egc-2 (CCHC-type domain-containing protein), Caenorhabditis elegans [Q18244]

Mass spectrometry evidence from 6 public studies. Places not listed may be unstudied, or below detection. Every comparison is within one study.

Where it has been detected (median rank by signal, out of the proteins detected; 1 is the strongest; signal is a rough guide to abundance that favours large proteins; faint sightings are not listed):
- whole organism — #2000 of 4400 (2 studies, 710 to 3400)
- whole animal — #2200 of 4700 (2 studies, 1700 to 2800)

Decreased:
- day 6 vs day 0, wild type [insoluble protein aggregates from Caenorhabditis elegans]: 7.6× (n=3)

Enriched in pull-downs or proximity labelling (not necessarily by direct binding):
- anti-Lys48-linked polyubiquitin IP vs anti-FLAG control IP [immunoprecipitates from wild-type Caenorhabditis elegans at day 5 of adulthood]: quantified only in K48 polyUb IP (n=3)
- UV-crosslinked vs non-crosslinked oligo(dT) capture, wild type [oligo(dT) pull-downs from young adult wild-type Caenorhabditis elegans worms]: 49× (n=2)
- UV-crosslinked vs non-crosslinked oligo(dT) capture, vhl-1(ok161) mutant [oligo(dT) pull-downs from young adult vhl-1(ok161) mutant Caenorhabditis elegans worms]: 8.6× (n=2)